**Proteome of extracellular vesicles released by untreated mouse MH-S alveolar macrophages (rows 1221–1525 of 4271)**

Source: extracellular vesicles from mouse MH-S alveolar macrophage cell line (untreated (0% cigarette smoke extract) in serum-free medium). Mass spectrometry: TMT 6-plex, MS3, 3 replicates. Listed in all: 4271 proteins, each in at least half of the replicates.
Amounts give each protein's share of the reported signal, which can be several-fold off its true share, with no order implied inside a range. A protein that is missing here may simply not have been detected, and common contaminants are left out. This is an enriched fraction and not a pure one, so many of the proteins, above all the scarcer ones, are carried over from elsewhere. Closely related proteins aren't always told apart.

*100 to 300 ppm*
* Acaa2
* Acap2
* Actl6a
* Adam10
* Adprh
* Ago2
* Aimp2
* Aip
* Akr7a2
* Anp32e
* Apobr
* Arfgap2
* Arhgap17
* Arhgap45
* Arhgef2
* Arhgef7
* Arl3
* Armc8
* Arrb1
* Asap1
* Ash2l
* Asl
* Atp5c1
* Atp6v0a1
* Atp6v1d
* Atp6v1g1
* Bag3
* Baz1b
* Bcas2
* Bclaf1
* Bpnt1
* Brcc3
* Brox
* Bzw1
* Cadm1
* Cald1
* Camk1
* Capns1
* Casp3
* Casp8
* Cbx1
* Cbx5
* Ccdc25
* Ccdc88b
* Ccl3
* Cd14
* Cd300lf
* Cd40
* Cdk4
* Cdk6
* Cherp
* Chmp1b2
* Chmp2b
* Chmp5
* Ciao1
* Ckb
* Clip2
* Clns1a
* Cnot1
* Cnpy2
* Cnrip1
* Comt
* Cops6
* Cpsf1
* Creld2
* Csnk2a1
* Ctbp1
* Dazap1
* Dctn4
* Dera
* Dkc1
* Dlgap5
* Dnajc2
* Dock8
* Dpp7
* Drg1
* DXS254E
* Dync1li2
* Ebna1bp2
* Eef1e1
* Eif2b1
* Eif2b3
* Eif2b5
* Eif3k
* Eif3m
* Elob
* Ep300
* Etfa
* Evi2b
* Ewsr1
* Exoc4
* Exoc7
* Exosc10
* Faf1
* Fip1l1
* Fmr1
* Fth1
* Ftl1
* G3bp2
* Gak
* Gatad2a
* Gatad2b
* Gbf1
* Gbp7
* Gemin5
* Gins4
* Glrx
* Gm885
* Gmfb
* Gng5
* Gnpda1
* Gns
* Grpel1
* Gstm1
* Gyk
* H2-L
* Hgs
* Hmbs
* Hnrnpdl
* Hnrnph1
* Hp1bp3
* Hsd17b12
* Hspbp1
* Huwe1
* Ifi44
* Igbp1
* Igf2bp3
* Impa2
* Ipo9
* Itgav
* Itpa
* Itsn1
* Jak1
* Kctd12
* Klhdc4
* Kpna6
* Lamtor1
* Lamtor2
* Larp7
* Lgmn
* Lonp1
* Lrpprc
* Map1s
* Map2k2
* Mcmbp
* Micall2
* Mrtfa
* Mtss1
* Mvd
* Naga
* Naxe
* Ncapd2
* Ncapg
* Ncaph
* Ncbp1
* Necap2
* Nfkb2
* Nhlrc2
* Nln
* Nrp2
* Nudcd1
* Nup93
* Nxf1
* Oat
* Ogdh
* Osbpl2
* Osbpl9
* Oxr1
* Pafah2
* Pbdc1
* Pck2
* Pcyt2
* Pds5a
* Pepd
* Pfdn1
* Pfdn4
* Phb1
* Pip4k2c
* Pitpnb
* Plbd2
* Plod1
* Plod3
* Plrg1
* Plxdc1
* Pmm2
* Pnp
* Pold3
* Ppcs
* Ppil1
* Ppm1b
* Ppp1r18
* Ppp3ca
* Ppp6c
* Ppp6r3
* Prdx3
* Prkaa1
* Prpf3
* Prpf31
* Prpf4
* Prpf40a
* Prpsap2
* Prrc2a
* Psmd8
* Psme3
* Pspc1
* Ptgr2
* Ptpn12
* Ptprj
* Rab11fip5
* Rab31
* Rab6a
* Racgap1
* Ranbp10
* Rbbp6
* Rbm17
* Rbm22
* Rbpj
* Rela
* Rmdn1
* Rnmt
* Rpl37
* Rpl9-ps6
* Rps21
* Rps26
* Rragc
* Rsu1
* S100a13
* Sbds
* Sbno1
* Scaf11
* Scamp3
* Scfd1
* Scrib
* Sec16a
* Sec24b
* Sgpl1
* Sh3bgrl3
* Skic8
* Skp1a
* Slc23a2
* Slc25a3
* Slc38a1
* Slc38a2
* Slc43a2
* Slc7a8
* Slfn9
* Smchd1
* Smndc1
* Smu1
* Snrnp40
* Snrpa
* Snrpb
* Snrpd3
* Snx27
* Snx9
* Spag7
* Sri
* Srpk1
* Stam2
* Stambpl1
* Stat1
* Stom
* Stx3
* Sub1
* Suclg2
* Syk
* Synj1
* Tacc1
* Tbcd
* Tecpr1
* Tial1
* Timm13
* Tlr2
* Tpx2
* Trmt6
* Trnt1
* Tsnax
* Ttc1
* Txlna
* Txndc17
* Tyms
* Ube2i
* Ube3a
* Ube4b
* Ubtf
* Uggt1
* Uhrf1
* Unc45a
* Uqcrc1
* Uqcrc2
* Usp15
* Usp19
* Vac14
* Vapb
* Vasp
* Vps33a
* Vps36
* Vta1
* Wdfy4
* Wdr12
* Wdr82
* Wdr91
* Xpo5
* Zc3h18
* Zc3h4